**Peroxidase (PXDN), Bos taurus**

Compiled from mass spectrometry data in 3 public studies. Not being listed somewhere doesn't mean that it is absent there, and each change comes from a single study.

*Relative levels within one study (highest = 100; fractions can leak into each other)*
ovarian medulla decellularized extracellular matrix 100, ovarian cortex decellularized extracellular matrix 92, endometrium decellularized extracellular matrix 83, oviduct decellularized extracellular matrix 33

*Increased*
estrous cycle day >18 vs day 13-17 (regression) [corpus luteum of German Fleckvieh dairy cows]: 4.2x (n=8)

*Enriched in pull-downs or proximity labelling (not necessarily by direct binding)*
anti-alpha4s pull-down vs OX8 control antibody pull-down [immunoprecipitates from bovine testis]: 26x (n=4)

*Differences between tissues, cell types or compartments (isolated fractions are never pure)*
endometrium vs oviduct [Bos taurus decellularized extracellular matrix]: 2.6x higher (n=10)